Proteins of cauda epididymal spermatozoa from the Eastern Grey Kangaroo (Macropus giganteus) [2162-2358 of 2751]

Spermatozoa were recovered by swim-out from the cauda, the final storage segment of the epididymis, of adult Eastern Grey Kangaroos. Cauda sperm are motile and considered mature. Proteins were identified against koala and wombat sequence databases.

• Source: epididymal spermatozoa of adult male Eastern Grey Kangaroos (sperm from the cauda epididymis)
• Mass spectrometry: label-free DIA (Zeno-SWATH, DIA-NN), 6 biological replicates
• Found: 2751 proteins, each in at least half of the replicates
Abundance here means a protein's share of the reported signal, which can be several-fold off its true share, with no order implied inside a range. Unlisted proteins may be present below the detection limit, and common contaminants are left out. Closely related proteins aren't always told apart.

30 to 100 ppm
gene,protein name,matched species
ABI1,Abl interactor 1,Vombatus ursinus
AGL,Glycogen debranching enzyme,Vombatus ursinus
AHCYL2,Adenosylhomocysteinase like 2,Vombatus ursinus
AP3D1,AP-3 complex subunit delta-1,Vombatus ursinus
ATG3,Ubiquitin-like-conjugating enzyme ATG3,Vombatus ursinus
CAPN6,Calpain-6,Phascolarctos cinereus
CHMP2A,Charged multivesicular body protein 2A,Vombatus ursinus
COPS5,COP9 signalosome complex subunit 5,Phascolarctos cinereus
COQ6,"Ubiquinone biosynthesis monooxygenase COQ6, mitochondrial",Phascolarctos cinereus
DDAH2,"DDAH family member 2, ADMA-independent",Vombatus ursinus
DNAJC13,DnaJ homolog subfamily C member 13 isoform X2,Phascolarctos cinereus
DYSF,Dysferlin isoform X7,Phascolarctos cinereus
EPN1,Epsin 1,Vombatus ursinus
ESRP1,Epithelial splicing regulatory protein 1,Vombatus ursinus
EWSR1,RNA-binding protein EWS,Vombatus ursinus
FHL1,Four and a half LIM domains protein 1,Vombatus ursinus
GPHN,Gephyrin,Phascolarctos cinereus
GRHPR,Glyoxylate reductase/hydroxypyruvate reductase,Phascolarctos cinereus
KPNA6,Importin subunit alpha,Vombatus ursinus
LMF2,Lipase maturation factor,Vombatus ursinus
LOC110216312,RNA-binding protein Luc7-like,Phascolarctos cinereus
LOC114049397,Transport and Golgi organization protein 1 homolog,Vombatus ursinus
LPCAT1,Lysophosphatidylcholine acyltransferase 1,Phascolarctos cinereus
LRRC28,Leucine-rich repeat-containing protein 28 isoform X1,Phascolarctos cinereus
MYLK,"Myosin light chain kinase, smooth muscle",Phascolarctos cinereus
NOP56,Nucleolar protein 56,Phascolarctos cinereus
PDAP1,PDGFA associated protein 1,Vombatus ursinus
PIGU,Phosphatidylinositol glycan anchor biosynthesis class U protein isoform X1,Phascolarctos cinereus
PNPLA7,lysophospholipase,Vombatus ursinus
PPTC7,Protein phosphatase,Vombatus ursinus
RALGAPB,Ral GTPase-activating protein subunit beta,Vombatus ursinus
RCC1,Regulator of chromosome condensation,Vombatus ursinus
SEC24C,"SEC24 homolog C, COPII coat complex component",Vombatus ursinus
SF3B1,Splicing factor 3B subunit 1,Vombatus ursinus
SLC25A40,Mitochondrial glutathione transporter SLC25A40,Phascolarctos cinereus
TMED1,GOLD domain-containing protein,Vombatus ursinus
TRIP12,E3 ubiquitin-protein ligase,Vombatus ursinus
WDR11,WD repeat-containing protein 11,Vombatus ursinus
WDR37,WD repeat-containing protein 37,Vombatus ursinus
XDH,Xanthine dehydrogenase/oxidase,Vombatus ursinus

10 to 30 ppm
symbol,protein,matched species
AAAS,Aladin,Vombatus ursinus
AACS,Acetoacetyl-CoA synthetase,Phascolarctos cinereus
ACACA,Acetyl-CoA carboxylase 1,Vombatus ursinus
ACOT9,Acyl-CoA thioesterase 9,Vombatus ursinus
ACOX1,Peroxisomal acyl-coenzyme A oxidase 1,Phascolarctos cinereus
ACSBG1,Long-chain-fatty-acid--CoA ligase ACSBG1,Phascolarctos cinereus
ACTR10,Actin-related protein 10,Vombatus ursinus
ADI1,Acireductone dioxygenase,Vombatus ursinus
AGK,"Acylglycerol kinase, mitochondrial",Phascolarctos cinereus
AGTRAP,Angiotensin II receptor associated protein,Vombatus ursinus
ALDH3A2,Aldehyde dehydrogenase,Phascolarctos cinereus
ALDH3B1,Aldehyde dehydrogenase,Phascolarctos cinereus
ANXA9,Annexin,Phascolarctos cinereus
AP1G2,AP-1 complex subunit gamma,Vombatus ursinus
AP1S1,AP complex subunit sigma,Phascolarctos cinereus
APOO,MICOS complex subunit,Vombatus ursinus
ARSD,Arylsulfatase D,Vombatus ursinus
BAG3,LOW QUALITY PROTEIN: BAG family molecular chaperone regulator 3,Phascolarctos cinereus
BCKDK,Protein-serine/threonine kinase,Vombatus ursinus
CAB39,Calcium binding protein 39,Vombatus ursinus
CATSPER2,Cation channel sperm-associated protein 2,Phascolarctos cinereus
CBX5,Chromobox 5,Vombatus ursinus
CCDC39,Coiled-coil domain-containing protein 39,Phascolarctos cinereus
CCIN,Calicin,Vombatus ursinus
CDK5,Cyclin-dependent kinase 5,Vombatus ursinus
CFAP54,Cilia- and flagella-associated protein 54,Phascolarctos cinereus
CFAP54,Fibronectin type-III domain-containing protein,Vombatus ursinus
CNPY3,Protein canopy homolog 3,Phascolarctos cinereus
CUL5,Cullin-5,Vombatus ursinus
CUNH8orf74,Uncharacterized protein C8orf74 homolog,Phascolarctos cinereus
D2HGDH,"D-2-hydroxyglutarate dehydrogenase, mitochondrial",Vombatus ursinus
DCAF7,DDB1- and CUL4-associated factor 7,Vombatus ursinus
DCTN5,Dynactin subunit 5,Vombatus ursinus
DEK,Protein DEK,Vombatus ursinus
DKC1,H/ACA ribonucleoprotein complex subunit DKC1,Vombatus ursinus
DNAJC10,DnaJ homolog subfamily C member 10,Vombatus ursinus
DNAJC5,DnaJ homolog subfamily C member 5,Vombatus ursinus
DRG2,Developmentally regulated GTP binding protein 2,Vombatus ursinus
EEA1,Early endosome antigen 1,Vombatus ursinus
EFTUD2,116 kDa U5 small nuclear ribonucleoprotein component,Vombatus ursinus
EIF3F,Eukaryotic translation initiation factor 3 subunit F,Vombatus ursinus
EIF4G1,Eukaryotic translation initiation factor 4 gamma 1 isoform X1,Phascolarctos cinereus
ELAVL1,ELAV-like protein,Vombatus ursinus
ENO4,Enolase 4,Phascolarctos cinereus
ERN1,Serine/threonine-protein kinase/endoribonuclease IRE1,Vombatus ursinus
EXOC4,Exocyst complex component Sec8,Vombatus ursinus
FAAH2,fatty acid amide hydrolase,Vombatus ursinus
FARSA,Phenylalanine--tRNA ligase alpha subunit,Vombatus ursinus
FXR2,FMR1 autosomal homolog 2,Vombatus ursinus
GALNT1,Polypeptide N-acetylgalactosaminyltransferase,Vombatus ursinus
GART,Trifunctional purine biosynthetic protein adenosine-3,Vombatus ursinus
GCLM,Glutamate--cysteine ligase regulatory subunit,Vombatus ursinus
GFOD2,Glucose-fructose oxidoreductase domain-containing protein 2,Vombatus ursinus
GNL1,Guanine nucleotide-binding protein-like 1,Vombatus ursinus
GYS1,Glycogen [starch] synthase,Vombatus ursinus
HACL1,2-hydroxyacyl-CoA lyase 1,Phascolarctos cinereus
HMGB2,High mobility group protein B2,Vombatus ursinus
HMOX2,heme oxygenase (biliverdin-producing),Phascolarctos cinereus
HPX,Hemopexin,Vombatus ursinus
IGF2R,Cation-independent mannose-6-phosphate receptor,Phascolarctos cinereus
ILF2,Interleukin enhancer-binding factor 2,Phascolarctos cinereus
IQGAP1,Ras GTPase-activating-like protein IQGAP1,Phascolarctos cinereus
ISCA2,"Iron-sulfur cluster assembly 2 homolog, mitochondrial",Phascolarctos cinereus
ITGB1,Integrin beta,Vombatus ursinus
LANCL2,LanC-like protein 2,Vombatus ursinus
LARS1,"Leucine--tRNA ligase, cytoplasmic",Vombatus ursinus
LASP1,LIM and SH3 domain protein 1,Vombatus ursinus
LOC110197543,Inter-alpha-trypsin inhibitor heavy chain H4-like,Phascolarctos cinereus
LOC110202029,Uncharacterized protein LOC110202029,Phascolarctos cinereus
LOC110205385,SURF1-like protein,Phascolarctos cinereus
LOC110210450,Carboxylic ester hydrolase,Phascolarctos cinereus
LOC114031700,Tetratricopeptide repeat domain 39C,Vombatus ursinus
LOC114046165,E3 SUMO-protein ligase RanBP2,Vombatus ursinus
LPIN3,phosphatidate phosphatase,Vombatus ursinus
LRRC47,B3/B4 tRNA-binding domain-containing protein,Vombatus ursinus
LRRC8A,Volume-regulated anion channel subunit LRRC8A,Vombatus ursinus
LSM6,U6 snRNA-associated Sm-like protein LSm6,Vombatus ursinus
LYRM7,Complex III assembly factor LYRM7,Phascolarctos cinereus
MANBA,Beta-mannosidase,Vombatus ursinus
MAP4,Microtubule-associated protein,Vombatus ursinus
MAPK9,Stress-activated protein kinase JNK,Vombatus ursinus
MAPRE2,Microtubule-associated protein RP/EB family member 2,Phascolarctos cinereus
MARS,"Methionine--tRNA ligase, cytoplasmic",Phascolarctos cinereus
MCEE,"Methylmalonyl-CoA epimerase, mitochondrial",Phascolarctos cinereus
MFGE8,Milk fat globule EGF and factor V/VIII domain containing,Vombatus ursinus
MIA3,Transport and Golgi organization protein 1 homolog,Phascolarctos cinereus
MOB4,MOB-like protein phocein,Vombatus ursinus
MOV10,RNA helicase,Vombatus ursinus
MOV10,RNA helicase,Phascolarctos cinereus
MRPL47,Large ribosomal subunit protein uL29m,Vombatus ursinus
MYDGF,Myeloid derived growth factor,Vombatus ursinus
MYH14,Myosin-14,Phascolarctos cinereus
MYL1,"Myosin light chain 1/3, skeletal muscle isoform",Phascolarctos cinereus
MYO5B,Unconventional myosin-Vb,Vombatus ursinus
NPTN,Neuroplastin,Vombatus ursinus
NRDC,Nardilysin convertase,Vombatus ursinus
NUDC,Nuclear migration protein nudC,Phascolarctos cinereus
NUMA1,Nuclear mitotic apparatus protein 1,Vombatus ursinus
NUP43,Nucleoporin 43,Vombatus ursinus
OXR1,Oxidation resistance protein 1,Phascolarctos cinereus
PAK2,non-specific serine/threonine protein kinase,Vombatus ursinus
PCBD1,Pterin-4-alpha-carbinolamine dehydratase,Vombatus ursinus
PEX1,Peroxisomal ATPase PEX1,Phascolarctos cinereus
PFKFB4,"6-phosphofructo-2-kinase/fructose-2, 6-bisphosphatase 4 isoform X2",Phascolarctos cinereus
PHKG2,phosphorylase kinase,Vombatus ursinus
PIGT,Phosphatidylinositol glycan anchor biosynthesis class T,Vombatus ursinus
PPP2R5D,Serine/threonine-protein phosphatase 2A 56 kDa regulatory subunit,Vombatus ursinus
PPP6R2,Protein phosphatase 6 regulatory subunit 2,Vombatus ursinus
PRXL2B,Prostamide/prostaglandin F synthase,Vombatus ursinus
PSPC1,Paraspeckle component 1,Vombatus ursinus
RAE1,Rae1 protein homolog,Vombatus ursinus
RAP1GDS1,Rap1 GTPase-GDP dissociation stimulator 1,Vombatus ursinus
RBBP4,"RB binding protein 4, chromatin remodeling factor",Vombatus ursinus
RBBP9,"RB binding protein 9, serine hydrolase",Vombatus ursinus
RBKS,Ribokinase,Vombatus ursinus
RELCH,"RAB11 binding and LisH domain, coiled-coil and HEAT repeat containing",Vombatus ursinus
RRAGB,Ras-related GTP-binding protein,Vombatus ursinus
SARAF,Store-operated calcium entry-associated regulatory factor,Phascolarctos cinereus
SART3,"Spliceosome associated factor 3, U4/U6 recycling protein",Phascolarctos cinereus
SCARB2,Scavenger receptor class B member 2,Vombatus ursinus
SEC11A,Signal peptidase complex catalytic subunit SEC11,Vombatus ursinus
SEPTIN11,Septin,Vombatus ursinus
SERBP1,SERPINE1 mRNA binding protein 1,Vombatus ursinus
SERPINB1,Leukocyte elastase inhibitor,Phascolarctos cinereus
SLC25A35,Solute carrier family 25 member 35 isoform X2,Phascolarctos cinereus
SLC30A1,Zinc transporter 1,Phascolarctos cinereus
SLC44A2,Choline transporter-like protein,Vombatus ursinus
SLK,non-specific serine/threonine protein kinase,Vombatus ursinus
SMPD4,Sphingomyelin phosphodiesterase 4,Vombatus ursinus
SNF8,Vacuolar-sorting protein SNF8,Vombatus ursinus
SNRNP70,U1 small nuclear ribonucleoprotein 70 kDa,Phascolarctos cinereus
SNRPB,Small nuclear ribonucleoprotein-associated protein,Vombatus ursinus
SNRPD3,Small nuclear ribonucleoprotein Sm D3,Vombatus ursinus
SNU13,NHP2-like protein 1,Phascolarctos cinereus
SNX6,Sorting nexin,Phascolarctos cinereus
SRC,Tyrosine-protein kinase,Vombatus ursinus
SRM,Spermidine synthase,Vombatus ursinus
SRPRA,Signal recognition particle receptor subunit alpha,Vombatus ursinus
SRRT,Serrate RNA effector molecule homolog,Vombatus ursinus
STAT3,Signal transducer and activator of transcription,Vombatus ursinus
STK24,Serine/threonine-protein kinase 24,Vombatus ursinus
SUN2,SUN domain-containing protein 2,Phascolarctos cinereus
SUPT16H,FACT complex subunit,Vombatus ursinus
TEX264,"Testis expressed 264, ER-phagy receptor",Vombatus ursinus
TIMM17B,Mitochondrial import inner membrane translocase subunit TIM17,Vombatus ursinus
TMX4,Thioredoxin related transmembrane protein 4,Vombatus ursinus
TNXB,Tenascin-X isoform X1,Phascolarctos cinereus
TOR1AIP1,Torsin-1A-interacting protein 1,Vombatus ursinus
TPR,Nucleoprotein TPR,Phascolarctos cinereus
TRAPPC4,Trafficking protein particle complex subunit 4,Vombatus ursinus
TRAPPC9,Trafficking protein particle complex subunit 9 isoform X1,Phascolarctos cinereus
TTLL12,Tubulin tyrosine ligase like 12,Vombatus ursinus
TWF1,Twinfilin-1,Vombatus ursinus
TYW5,tRNA wybutosine-synthesizing protein 5,Phascolarctos cinereus
USP11,Ubiquitin carboxyl-terminal hydrolase,Phascolarctos cinereus
VPS13A,Vacuolar protein sorting-associated protein 13A isoform X1,Phascolarctos cinereus
WDR93,WD repeat-containing protein 93 isoform X1,Phascolarctos cinereus